# RHTO_07244 Mitochondrial small subunit ribosomal protein S28, Rhodotorula toruloides [M7X074]

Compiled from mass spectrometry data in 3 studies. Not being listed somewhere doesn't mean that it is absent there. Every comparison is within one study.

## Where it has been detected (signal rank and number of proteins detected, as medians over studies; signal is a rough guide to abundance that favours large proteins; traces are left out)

  cultured cells	rank 1200 of 2800 (3 studies, 770 to 1200)

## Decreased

  Rhodotorula toruloides CBS 14 cells grown in batch bioreactor cultures under nitrogen limitation | xylose vs glucose as sole carbon source | 1.5× (n=3)
  Rhodotorula toruloides cells grown on xylose in batch bioreactors | 120 h stationary phase vs 48 h exponential phase | 2.1× (n=3)
  Rhodotorula toruloides cells grown on xylose in batch bioreactors | 168 h late stationary phase vs 48 h exponential phase | 2.5× (n=3)